# neflb – Neurofilament light polypeptide in Danio rerio

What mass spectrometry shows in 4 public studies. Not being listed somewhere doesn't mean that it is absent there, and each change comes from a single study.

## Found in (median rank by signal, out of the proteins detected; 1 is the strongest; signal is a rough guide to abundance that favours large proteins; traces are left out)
larva  rank 1100 of 6000 (1 study)
atrium  rank 1700 of 5300 (1 study)
larval trunk  rank 2100 of 5700 (1 study)

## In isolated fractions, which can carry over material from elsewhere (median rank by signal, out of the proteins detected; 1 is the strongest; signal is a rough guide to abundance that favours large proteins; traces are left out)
brain, myelin  rank 94 of 480 (1 study)